**RTN2 – reticulon 2, Sus scrofa**

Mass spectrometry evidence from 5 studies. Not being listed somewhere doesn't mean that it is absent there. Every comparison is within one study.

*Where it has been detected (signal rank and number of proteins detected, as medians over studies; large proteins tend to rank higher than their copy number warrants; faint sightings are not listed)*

  longissimus dorsi muscle  #250 of 5100 (1 study)
  fermented sausage (Sus scrofa with Lactococcus lactis)  #170 of 1900 (1 study)
  skeletal muscle  #320 of 1900 (2 studies, 310 to 340)
  skeletal muscle  #370 of 780 (1 study)

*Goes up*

  longissimus dorsi muscle of large-body Lijiang pigs | 6 months vs 0 months old, large-body Lijiang pigs | 4.3x (n=3)
  longissimus dorsi muscle of small-body Lijiang pigs | 6 months vs 0 months old, small-body Lijiang pigs | 2.8x (n=3)